Title: Endoribonuclease YbeY (ybeY) in Pseudomonas aeruginosa

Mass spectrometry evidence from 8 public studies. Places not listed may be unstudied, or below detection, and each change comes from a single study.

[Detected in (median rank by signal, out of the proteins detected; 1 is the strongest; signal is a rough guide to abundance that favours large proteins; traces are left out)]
cultured cells | #2100 of 3800 (6 studies, 940 to 2800)

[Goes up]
Pseudomonas aeruginosa UCBPP-PA14 cells in MOPS minimal medium | nutrient-replete growth vs 48 h nitrogen starvation | 2.4x (n=4)

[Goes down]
Pseudomonas aeruginosa PA14 cells grown in metal-replete chemically defined medium | 10 µM calprotectin vs untreated | 2.4x (n=5)
Pseudomonas aeruginosa clinical isolate LESB58 grown in cation-adjusted Mueller-Hinton broth | carbenicillin (4 h) vs untreated 4 h control | 2.3x (n=4)
Pseudomonas aeruginosa cultured in LB medium to early stationary phase | oxaborole-resistant mutant 7 vs wild type | 2.3x (n=4)
Pseudomonas aeruginosa cultured in LB medium to early stationary phase | oxaborole-resistant mutant 11 vs wild type | 2.8x (n=4)